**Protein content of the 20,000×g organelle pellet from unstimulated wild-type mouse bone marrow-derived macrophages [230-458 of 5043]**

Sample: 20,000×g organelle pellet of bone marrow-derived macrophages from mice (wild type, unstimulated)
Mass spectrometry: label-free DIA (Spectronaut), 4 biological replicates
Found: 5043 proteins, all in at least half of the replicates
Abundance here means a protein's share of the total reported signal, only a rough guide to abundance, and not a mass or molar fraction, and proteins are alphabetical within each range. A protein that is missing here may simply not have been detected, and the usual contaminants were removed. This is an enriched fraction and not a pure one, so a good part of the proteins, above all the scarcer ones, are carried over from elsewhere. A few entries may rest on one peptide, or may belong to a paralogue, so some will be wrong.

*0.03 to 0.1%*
Abcc1 (Multidrug resistance-associated protein 1) [O35379]: known location: cell membrane and basolateral cell membrane; Abi1 (Abl interactor 1) [Q8CBW3]: known location: cytoplasm and nucleus; Abr (Active breakpoint cluster region-related protein) [Q5SSL4]: known location: cell projection and dendritic spine; Acsl4 (Long-chain-fatty-acid--CoA ligase 4) [Q9QUJ7]: known location: mitochondrion and peroxisome; Actg1 (Actin, cytoplasmic 2) [P63260]: known location: cytoplasm and cytoskeleton; Actn4 (Alpha-actinin-4) [P57780]: known location: nucleus and cytoplasm; Actr1a (Alpha-centractin) [P61164]: known location: cytoplasm and cytoskeleton; Adgre1 (Adhesion G protein-coupled receptor E1) [Q61549]: known location: cell membrane; Akr1b1 (Aldo-keto reductase family 1 member B1) [P45376]: known location: cytoplasm; Aldh2 (Aldehyde dehydrogenase, mitochondrial) [P47738]: known location: mitochondrion; Aldh3b1 (Aldehyde dehydrogenase family 3 member B1) [Q80VQ0]: known location: cell membrane; Anxa6 (Annexin A6) [P14824]: known location: cytoplasm and melanosome; Anxa7 (Annexin A7) [Q07076]; Ap2b1 (AP-2 complex subunit beta) [Q9DBG3]: known location: cell membrane and membrane; Ap2m1 (AP-2 complex subunit mu) [P84091]: known location: cell membrane and membrane; Ap2s1 (AP-2 complex subunit sigma) [P62743]: known location: cell membrane and membrane; Apbb1ip (Amyloid beta A4 precursor protein-binding family B member 1-interacting protein) [Q8R5A3]: known location: cell membrane and cell projection; Arf6 (ADP-ribosylation factor 6) [P62331]: known location: cytoplasm and cytosol; Arhgap1 (Rho GTPase-activating protein 1) [Q5FWK3]: known location: cytoplasm; Arhgef1 (Rho guanine nucleotide exchange factor 1) [Q61210]: known location: cytoplasm and membrane; Arpc5 (Actin-related protein 2/3 complex subunit 5) [Q9CPW4]: known location: cytoplasm and cytoskeleton; Ass1 (Argininosuccinate synthase) [P16460]: known location: cytoplasm and cytosol; Atp2b1 (Plasma membrane calcium-transporting ATPase 1) [G5E829]: known location: cell membrane and basolateral cell membrane; Atp5f1b (ATP synthase F(1) complex catalytic subunit beta, mitochondrial) [P56480]: known location: mitochondrion; Atp6v0d1 (V-type proton ATPase subunit d 1) [P51863]: known location: membrane and lysosome; Atp6v1a (V-type proton ATPase catalytic subunit A) [P50516]: known location: cytoplasm and cytosol; Bax (Apoptosis regulator BAX) [Q07813]: known location: mitochondrion and cytoplasm; Brk1 (Protein BRICK1) [Q91VR8]: known location: cytoplasm and cytoskeleton; Cad (Multifunctional protein CAD) [B2RQC6]: known location: cytoplasm and nucleus.
Canx (Calnexin) [P35564]: known location: endoplasmic reticulum and mitochondrion; Capn2 (Calpain-2 catalytic subunit) [O08529]: known location: cytoplasm and cell membrane; Capza2 (F-actin-capping protein subunit alpha-2) [P47754]; Ccdc50 (Coiled-coil domain-containing protein 50) [Q810U5]: known location: cytoplasm; Cct5 (T-complex protein 1 subunit epsilon) [P80316]: known location: cytoplasm and cytoskeleton; Cd84 (SLAM family member 5) [Q18PI6]: known location: cell membrane; Cdk1 (Cyclin-dependent kinase 1) [P11440]: known location: nucleus and cytoplasm; Cep170 (Centrosomal protein of 170 kDa) [Q6A065]: known location: cytoplasm and cytoskeleton; Cit (Citron Rho-interacting kinase) [P49025]: known location: cytoplasm; Clic4 (Chloride intracellular channel protein 4) [Q9QYB1]: known location: cytoplasm and cytoskeleton; Cndp2 (Cytosolic non-specific dipeptidase) [Q9D1A2]: known location: cytoplasm; Coro1b (Coronin-1B) [Q9WUM3]: known location: cytoplasm and cytoskeleton; Coro1c (Coronin-1C) [Q9WUM4]: known location: cell membrane and cell projection; Cpne3 (Copine-3) [Q8BT60]: known location: nucleus and cytoplasm; Cse1l (Exportin-2) [Q9ERK4]: known location: cytoplasm and nucleus; Cyba (Cytochrome b-245 light chain) [Q61462]: known location: cell membrane; Cyrib (CYFIP-related Rac1 interactor B) [Q921M7]: known location: membrane and mitochondrion; Dbnl (Drebrin-like protein) [Q62418]: known location: cytoplasm and cytoskeleton; Ddost (Dolichyl-diphosphooligosaccharide--protein glycosyltransferase 48 kDa subunit) [O54734]: known location: endoplasmic reticulum; Ddx19a (ATP-dependent RNA helicase DDX19A) [Q61655]: known location: cytoplasm and nucleus; Ddx3x (ATP-dependent RNA helicase DDX3X) [Q62167]: known location: cell membrane and nucleus; Diaph1 (Protein diaphanous homolog 1) [O08808]: known location: cell membrane and cell projection; Dnpep (Aspartyl aminopeptidase) [Q9Z2W0]: known location: cytoplasm; Dpysl2 (Dihydropyrimidinase-related protein 2) [O08553]: known location: cytoplasm and cytosol; Eef1g (Elongation factor 1-gamma) [Q9D8N0]; Eftud2 (116 kDa U5 small nuclear ribonucleoprotein component) [O08810]: known location: nucleus; Ehd4 (EH domain-containing protein 4) [Q9EQP2]: known location: early endosome membrane and recycling endosome membrane; Eif2s1 (Eukaryotic translation initiation factor 2 subunit 1) [Q6ZWX6]: known location: cytoplasm and stress granule; Eif5a (Eukaryotic translation initiation factor 5A-1) [P63242]: known location: cytoplasm and nucleus.
Erbin (Erbin) [Q80TH2]: known location: cell junction and hemidesmosome; Erp29 (Endoplasmic reticulum resident protein 29) [P57759]: known location: endoplasmic reticulum and melanosome; Esyt1 (Extended synaptotagmin-1) [Q3U7R1]: known location: endoplasmic reticulum and cell membrane; Etf1 (Eukaryotic peptide chain release factor subunit 1) [Q8BWY3]: known location: cytoplasm; Evi2b (Protein EVI2B) [Q8VD58]: known location: membrane; Ewsr1 (RNA-binding protein EWS) [Q61545]: known location: nucleus and cytoplasm; Fhl3 (Four and a half LIM domains protein 3) [Q9R059]: known location: nucleus and cytoplasm; Flnb (Filamin-B) [Q80X90]: known location: cytoplasm and cell cortex; Fyb1 (FYN-binding protein 1) [O35601]: known location: cytoplasm and nucleus; Fyn (Tyrosine-protein kinase Fyn) [P39688]: known location: cytoplasm and nucleus; G3bp1 (Ras GTPase-activating protein-binding protein 1) [P97855]: known location: cytoplasm and cytosol; G6pdx (Glucose-6-phosphate 1-dehydrogenase X) [Q00612]: known location: cytoplasm and cytosol; Gclm (Glutamate--cysteine ligase regulatory subunit) [O09172]; Gdi2 (Rab GDP dissociation inhibitor beta) [Q61598]: known location: cytoplasm and membrane; Gna13 (Guanine nucleotide-binding protein subunit alpha-13) [P27601]: known location: membrane and melanosome; Gng12 (Guanine nucleotide-binding protein G(I)/G(S)/G(O) subunit gamma-12) [Q9DAS9]: known location: cell membrane; Gng2 (Guanine nucleotide-binding protein G(I)/G(S)/G(O) subunit gamma-2) [P63213]: known location: cell membrane; Gng5 (Guanine nucleotide-binding protein G(I)/G(S)/G(O) subunit gamma-5) [Q80SZ7]: known location: cell membrane; Got2 (Aspartate aminotransferase, mitochondrial) [P05202]: known location: mitochondrion and cell membrane; Gpi (Glucose-6-phosphate isomerase) [P06745]: known location: cytoplasm and secreted; Gpnmb (Transmembrane glycoprotein NMB) [Q99P91]: known location: cell membrane and melanosome membrane; Grb2 (Growth factor receptor-bound protein 2) [Q60631]: known location: nucleus and cytoplasm; Grsf1 (G-rich sequence factor 1) [Q8C5Q4]: known location: mitochondrion; Gsdmd (Gasdermin-D) [Q9D8T2]: known location: cytoplasm and cytosol; H1-4 (Histone H1.4) [P43274]: known location: nucleus and chromosome; H1-5 (Histone H1.5) [P43276]: known location: nucleus and chromosome; H2-D1 (H-2 class I histocompatibility antigen, D-B alpha chain) [P01899]: known location: membrane; H2-K1 (H-2 class I histocompatibility antigen, K-B alpha chain) [P01901]: known location: membrane; Hars1 (Histidine--tRNA ligase, cytoplasmic) [Q61035]: known location: cytoplasm.
Hck (Tyrosine-protein kinase HCK) [P08103]: known location: cytoplasmic vesicle and secretory vesicle; Hexb (Beta-hexosaminidase subunit beta) [P20060]: known location: lysosome and cytoplasmic vesicle; Hnrnpu (Heterogeneous nuclear ribonucleoprotein U) [Q8VEK3]: known location: nucleus and chromosome; Hpcal1 (Hippocalcin-like protein 1) [P62748]: known location: membrane; Icam1 (Intercellular adhesion molecule 1) [P13597]: known location: membrane; Ifitm3 (Interferon-induced transmembrane protein 3) [Q9CQW9]: known location: cell membrane and late endosome membrane; Il1b (Interleukin-1 beta) [P10749]: known location: cytoplasm and cytosol; Ilk (Scaffold protein ILK) [O55222]: known location: cell junction and focal adhesion; Iqgap2 (Ras GTPase-activating-like protein IQGAP2) [Q3UQ44]; Itga6 (Integrin alpha-6) [Q61739]: known location: cell membrane; Itgav (Integrin alpha-V) [P43406]: known location: cell membrane and cell junction; Kpna2 (Importin subunit alpha-1) [P52293]: known location: cytoplasm and nucleus; Kpnb1 (Importin subunit beta-1) [P70168]: known location: cytoplasm and nucleus; Lamp1 (Lysosome-associated membrane glycoprotein 1) [P11438]: known location: lysosome and endosome membrane; Lamp2 (Lysosome-associated membrane glycoprotein 2) [P17047]: known location: lysosome and endosome membrane; Lpxn (Leupaxin) [Q99N69]: known location: cytoplasm and cell junction; Lrp1 (Prolow-density lipoprotein receptor-related protein 1) [Q91ZX7]: known location: cell membrane and membrane; Lrrc59 (Leucine-rich repeat-containing protein 59) [Q922Q8]: known location: microsome membrane and endoplasmic reticulum; Mapk1 (Mitogen-activated protein kinase 1) [P63085]: known location: cytoplasm and cytoskeleton; Mapk3 (Mitogen-activated protein kinase 3) [Q63844]: known location: cytoplasm and nucleus; Mapre1 (Microtubule-associated protein RP/EB family member 1) [Q61166]: known location: cytoplasm and cytoskeleton; Mdh1 (Malate dehydrogenase, cytoplasmic) [P14152]: known location: cytoplasm and cytosol; Mif (Macrophage migration inhibitory factor) [P34884]: known location: secreted and cytoplasm; Mob1a (MOB kinase activator 1A) [Q921Y0]; Msr1 (Macrophage scavenger receptor types I and II) [P30204]: known location: membrane; Mtss1 (Protein MTSS 1) [Q8R1S4]: known location: cytoplasm and cytoskeleton; Myadm (Myeloid-associated differentiation marker) [O35682]: known location: membrane; Myo1e (Unconventional myosin-Ie) [E9Q634]: known location: cytoplasm and cell junction; Myo1f (Unconventional myosin-If) [P70248].
Myof (Myoferlin) [Q69ZN7]: known location: cell membrane and nucleus; Nap1l1 (Nucleosome assembly protein 1-like 1) [P28656]: known location: nucleus and cytoplasm; Ncf1 (Neutrophil cytosol factor 1) [Q09014]: known location: cytoplasm and cytosol; Nckap1l (Nck-associated protein 1-like) [Q8K1X4]: known location: membrane and cytoplasm; Ncl (Nucleolin) [P09405]: known location: nucleus and nucleolus; Ncstn (Nicastrin) [P57716]: known location: membrane and cytoplasmic vesicle membrane; Nherf1 (Na(+)/H(+) exchange regulatory cofactor NHE-RF1) [P70441]: known location: cytoplasm and apical cell membrane; Niban1 (Protein Niban 1) [Q3UW53]: known location: cytoplasm and membrane; Nme2 (Nucleoside diphosphate kinase B) [Q01768]: known location: cytoplasm and cell projection; Nptn (Neuroplastin) [P97300]: known location: cell membrane and postsynaptic density; Nras (GTPase NRas) [P08556]: known location: cell membrane and Golgi; Nub1 (NEDD8 ultimate buster 1) [P54729]: known location: nucleus; Ostf1 (Osteoclast-stimulating factor 1) [Q62422]: known location: cytoplasm; P4hb (Protein disulfide-isomerase) [P09103]: known location: endoplasmic reticulum and melanosome; Pa2g4 (Proliferation-associated protein 2G4) [P50580]: known location: cytoplasm and nucleus; Pabpc1 (Polyadenylate-binding protein 1) [P29341]: known location: cytoplasm and stress granule; Pacsin2 (Protein kinase C and casein kinase substrate in neurons protein 2) [Q9WVE8]: known location: cytoplasm and cytoskeleton; Pak2 (Serine/threonine-protein kinase PAK 2) [Q8CIN4]: known location: cytoplasm and nucleus; Pbk (Lymphokine-activated killer T-cell-originated protein kinase) [Q9JJ78]; Pdcd6ip (Programmed cell death 6-interacting protein) [Q9WU78]: known location: cytoplasm and cytosol; Pfkl (ATP-dependent 6-phosphofructokinase, liver type) [P12382]: known location: cytoplasm; Pgam1 (Phosphoglycerate mutase 1) [Q9DBJ1]; Pgd (6-phosphogluconate dehydrogenase, decarboxylating) [Q9DCD0]: known location: cytoplasm; Pgk1 (Phosphoglycerate kinase 1) [P09411]: known location: cytoplasm and cytosol; Phgdh (D-3-phosphoglycerate dehydrogenase) [Q61753]; Plxnb2 (Plexin-B2) [B2RXS4]: known location: cell membrane; Pmvk (Phosphomevalonate kinase) [Q9D1G2]: known location: cytoplasm and cytosol; Ppp1ca (Serine/threonine-protein phosphatase PP1-alpha catalytic subunit) [P62137]: known location: cytoplasm and nucleus; Ppp2r1a (Serine/threonine-protein phosphatase 2A 65 kDa regulatory subunit A alpha isoform) [Q76MZ3]: known location: cytoplasm and nucleus.
Psma4 (Proteasome subunit alpha type-4) [Q9R1P0]: known location: cytoplasm and nucleus; Psma7 (Proteasome subunit alpha type-7) [Q9Z2U0]: known location: cytoplasm and nucleus; Psmd13 (26S proteasome non-ATPase regulatory subunit 13) [Q9WVJ2]; Pstpip1 (Proline-serine-threonine phosphatase-interacting protein 1) [P97814]: known location: cytoplasm and perinuclear region; Ptma (Prothymosin alpha) [P26350]: known location: nucleus; Rab10 (Ras-related protein Rab-10) [P61027]: known location: cytoplasmic vesicle membrane and Golgi; Rab1a (Ras-related protein Rab-1A) [P62821]: known location: Golgi and endoplasmic reticulum; Rab32 (Ras-related protein Rab-32) [Q9CZE3]: known location: mitochondrion and cytoplasmic vesicle; Rab5a (Ras-related protein Rab-5A) [Q9CQD1]: known location: cell membrane and early endosome membrane; Rab8a (Ras-related protein Rab-8A) [P55258]: known location: cell membrane and Golgi; Rab8b (Ras-related protein Rab-8B) [P61028]: known location: cell membrane and cytoplasmic vesicle; Rala (Ras-related protein Ral-A) [P63321]: known location: cell membrane and cleavage furrow; Ran (GTP-binding nuclear protein Ran) [P62827]: known location: nucleus and cytoplasm; Rap1b (Ras-related protein Rap-1b) [Q99JI6]: known location: cell membrane and cytoplasm; Rap2b (Ras-related protein Rap-2b) [P61226]: known location: recycling endosome membrane; Ripk3 (Receptor-interacting serine/threonine-protein kinase 3) [Q9QZL0]: known location: cytoplasm and cytosol; Rnf181 (E3 ubiquitin-protein ligase RNF181) [Q9CY62]; Rpl10 (Large ribosomal subunit protein uL16) [Q6ZWV3]: known location: cytoplasm; Rpl21 (Large ribosomal subunit protein eL21) [O09167]: known location: cytoplasm and cytosol; Rpl23 (Large ribosomal subunit protein uL14) [P62830]: known location: cytoplasm; Rpl24 (Large ribosomal subunit protein eL24) [Q8BP67]: known location: cytoplasm; Rpl26 (Large ribosomal subunit protein uL24) [P61255]: known location: cytoplasm; Rpl28 (Large ribosomal subunit protein eL28) [P41105]: known location: cytoplasm; Rpl29 (Large ribosomal subunit protein eL29) [P47915]: known location: cytoplasm; Rpl32 (Large ribosomal subunit protein eL32) [P62911]: known location: cytoplasm; Rpl34 (Large ribosomal subunit protein eL34) [Q9D1R9]: known location: cytoplasm and cytosol; Rpl35a (Large ribosomal subunit protein eL33) [O55142]: known location: cytoplasm; Rpl36 (Large ribosomal subunit protein eL36) [P47964]: known location: cytoplasm and cytosol; Rpl5 (Large ribosomal subunit protein uL18) [P47962]: known location: cytoplasm and nucleus.
Rpl9 (Large ribosomal subunit protein uL6) [P51410]: known location: cytoplasm; Rplp1 (Large ribosomal subunit protein P1) [P47955]; Rpn1 (Dolichyl-diphosphooligosaccharide--protein glycosyltransferase subunit 1) [Q91YQ5]: known location: endoplasmic reticulum; Rpn2 (Dolichyl-diphosphooligosaccharide--protein glycosyltransferase subunit 2) [Q9DBG6]: known location: endoplasmic reticulum; Rps12 (Small ribosomal subunit protein eS12) [P63323]: known location: nucleus and nucleolus; Rps20 (Small ribosomal subunit protein uS10) [P60867]: known location: cytoplasm; Rps23 (Small ribosomal subunit protein uS12) [P62267]: known location: cytoplasm and cytosol; Rps24 (Small ribosomal subunit protein eS24) [P62849]: known location: cytoplasm and nucleus; Rps25 (Small ribosomal subunit protein eS25) [P62852]: known location: cytoplasm; Rps26 (Small ribosomal subunit protein eS26) [P62855]: known location: cytoplasm and cytosol; Rps28 (Small ribosomal subunit protein eS28) [P62858]: known location: cytoplasm and cytosol; Rps5 (Small ribosomal subunit protein uS7) [P97461]: known location: cytoplasm and nucleus; Rsu1 (Ras suppressor protein 1) [Q01730]; S100a10 (Protein S100-A10) [P08207]; Scyl2 (SCY1-like protein 2) [Q8CFE4]: known location: cytoplasmic vesicle and clathrin-coated vesicle; Septin2 (Septin-2) [P42208]: known location: cytoplasm and cytoskeleton; Sfrp2 (Secreted frizzled-related protein 2) [P97299]: known location: secreted; Sh3bgrl3 (SH3 domain-binding glutamic acid-rich-like protein 3) [Q91VW3]: known location: cytoplasm and cytosol; Sirpa (Tyrosine-protein phosphatase non-receptor type substrate 1) [P97797]: known location: membrane; Skap2 (Src kinase-associated phosphoprotein 2) [Q3UND0]: known location: cytoplasm; Slc25a3 (Solute carrier family 25 member 3) [Q8VEM8]: known location: mitochondrion; Slc38a1 (Sodium-coupled neutral amino acid symporter 1) [Q8K2P7]: known location: cell membrane; Slc6a6 (Sodium- and chloride-dependent taurine transporter) [O35316]: known location: cell membrane; Slc7a8 (Large neutral amino acids transporter small subunit 2) [Q9QXW9]: known location: cell membrane and basolateral cell membrane; Snap23 (Synaptosomal-associated protein 23) [O09044]: known location: cell membrane and synapse; Snx17 (Sorting nexin-17) [Q8BVL3]: known location: cytoplasm and early endosome; Snx3 (Sorting nexin-3) [O70492]: known location: early endosome and cytoplasmic vesicle; Snx5 (Sorting nexin-5) [Q9D8U8]: known location: endosome and early endosome; Sod1 (Superoxide dismutase [Cu-Zn]) [P08228]: known location: cytoplasm and nucleus.
Spata7 (Spermatogenesis-associated protein 7 homolog) [Q80VP2]: known location: cytoplasm and cytoskeleton; Spn (Leukosialin) [P15702]: known location: membrane and cell projection; Sptbn1 (Spectrin beta chain, non-erythrocytic 1) [Q62261]: known location: cytoplasm and cytoskeleton; Sqstm1 (Sequestosome-1) [Q64337]: known location: cytoplasmic vesicle and autophagosome; Steap3 (Metalloreductase STEAP3) [Q8CI59]: known location: endosome membrane; Stip1 (Stress-induced-phosphoprotein 1) [Q60864]: known location: cytoplasm and nucleus; Taldo1 (Transaldolase) [Q93092]: known location: nucleus and cytoplasm; Taok1 (Serine/threonine-protein kinase TAO1) [Q5F2E8]: known location: cytoplasm; Tgfbi (Transforming growth factor-beta-induced protein ig-h3) [P82198]: known location: secreted and extracellular space; Tlr2 (Toll-like receptor 2) [Q9QUN7]: known location: cell membrane and cytoplasmic vesicle; Tpi1 (Triosephosphate isomerase) [P17751]: known location: cytoplasm; Tprn (Taperin) [A2AI08]: known location: cell projection and stereocilium; Tubb6 (Tubulin beta-6 chain) [Q922F4]: known location: cytoplasm and cytoskeleton; Uba1 (Ubiquitin-like modifier-activating enzyme 1) [Q02053]: known location: cytoplasm and mitochondrion; Uba2 (SUMO-activating enzyme subunit 2) [Q9Z1F9]: known location: cytoplasm and nucleus; Ube2n (Ubiquitin-conjugating enzyme E2 N) [P61089]: known location: nucleus and cytoplasm; Ube2v1 (Ubiquitin-conjugating enzyme E2 variant 1) [Q9CZY3]: known location: nucleus; Usp14 (Ubiquitin carboxyl-terminal hydrolase 14) [Q9JMA1]: known location: cytoplasm and cell membrane; Usp24 (Ubiquitin carboxyl-terminal hydrolase 24) [B1AY13]; Usp5 (Ubiquitin carboxyl-terminal hydrolase 5) [P56399]: known location: cytoplasm and stress granule; Vasp (Vasodilator-stimulated phosphoprotein) [P70460]: known location: cytoplasm and cytoskeleton; Vdac2 (Non-selective voltage-gated ion channel VDAC2) [Q60930]: known location: mitochondrion and membrane; Vps35 (Vacuolar protein sorting-associated protein 35) [Q9EQH3]: known location: cytoplasm and membrane; Vps4b (Vacuolar protein sorting-associated protein 4B) [P46467]: known location: late endosome membrane; Was (Actin nucleation-promoting factor WAS) [P70315]: known location: cytoplasm and cytoskeleton; Wipf1 (WAS/WASL-interacting protein family member 1) [Q8K1I7]: known location: cytoplasmic vesicle and cytoplasm.